Title: Flavonifractor plautii spent medium compared with uninoculated brain heart infusion broth

Flavonifractor plautii is a clostridial anaerobe found in the mouse and human gut, known among other things for breaking down dietary flavonoids. A mouse isolate was grown anaerobically in enriched brain heart infusion broth to early plateau phase. Its cell-free supernatant was compared with broth that was never inoculated.

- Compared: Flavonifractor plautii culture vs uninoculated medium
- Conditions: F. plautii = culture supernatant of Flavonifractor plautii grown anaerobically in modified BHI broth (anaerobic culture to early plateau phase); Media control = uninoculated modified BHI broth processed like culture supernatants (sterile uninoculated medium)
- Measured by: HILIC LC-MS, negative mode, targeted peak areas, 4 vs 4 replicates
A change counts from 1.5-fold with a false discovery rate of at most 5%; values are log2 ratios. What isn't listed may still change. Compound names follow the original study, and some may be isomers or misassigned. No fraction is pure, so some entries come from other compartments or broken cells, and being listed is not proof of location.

Of 106 compounds tested, 20 were higher and 29 lower in “F. plautii” than in “Media control”.

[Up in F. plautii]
Glutamine: +7.0, 4/4 agree; Glutathione: +5.4, 4/4 agree; N-Acetylcysteine: +4.3, 4/4 agree; Cysteine: +3.4, 4/4 agree; Thymine: +3.4, 4/4 agree; Xanthine: +2.4, 4/4 agree; Hypoxanthine: +2.1, 4/4 agree; N-Acetylmethionine: +2.0, 4/4 agree; Proline: +1.9, 4/4 agree; N-Acetylphenylalanine: +1.8, 4/4 agree; N-Acetylasparagine: +1.7, 4/4 agree; Fumaric acid: +1.6, 4/4 agree; N-Acetylleucine: +1.3, 4/4 agree; Dihydroorotic acid: +1.3, 4/4 agree; 3-Methyl-2-oxovaleric acid: +1.2, 4/4 agree; N-Acetyltryptophan: +1.1, 4/4 agree; Phosphoserine: +1.0, 4/4 agree; Glucose 6-phosphate: +0.9, 3/3 agree; Alanine: +0.9, 4/4 agree; Threonine: +0.7, 4/4 agree.

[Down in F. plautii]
Uridine: -10.9, 4/4 agree; Inosine: -10.8, 4/4 agree; Adenosine: -9.5, 4/4 agree; Guanine: -8.7, 4/4 agree; Lysine: -8.3, 4/4 agree; GMP: -7.5, 3/3 agree; Thymidine: -5.7, 4/4 agree; Ornithine: -4.5, 4/4 agree; 4-Hydroxybenzaldehyde: -4.4, 4/4 agree; Xanthosine: -3.3, 4/4 agree; dTMP: -2.7, 3/3 agree; Deoxyuridine: -2.5, 4/4 agree.
12-Hydroxylauric acid: -2.5, 4/4 agree; Carnosine: -2.4, 4/4 agree; 3-Hydroxybutyric acid: -2.3, 4/4 agree; Adenine: -2.3, 4/4 agree; Pterin: -2.0, 4/4 agree; Succinic acid: -1.9, 4/4 agree; Maleamic acid: -1.9, 4/4 agree; Arginine: -1.5, 4/4 agree; Cytidine: -1.4, 4/4 agree; Serine: -1.3, 4/4 agree; Ribose: -1.0, 4/4 agree; Pantothenic acid: -0.8, 4/4 agree.
2',3'-Cyclic CMP: -0.8, 4/4 agree; Deoxycytidine: -0.7, 4/4 agree; Indoxyl sulfate: -0.7, 4/4 agree.

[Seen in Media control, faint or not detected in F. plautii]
Guanosine: 4/4 replicates; Phosphoethanolamine: 4/4 replicates.

Uridine, inosine, adenosine, guanine and lysine were strongly depleted, and guanosine was not detected after growth. Glutamine, glutathione, N-acetylcysteine and cysteine accumulated.